HexCer 18:1;O2/22:5

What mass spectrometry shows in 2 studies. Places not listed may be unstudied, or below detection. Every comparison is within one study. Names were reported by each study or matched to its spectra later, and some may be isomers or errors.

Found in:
- liver (Mus musculus) — 1 study
- liver tumor (Mus musculus) — 1 study

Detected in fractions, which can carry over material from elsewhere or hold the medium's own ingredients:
- SH-SY5Y cells, endolysosomes (Homo sapiens) — 1 study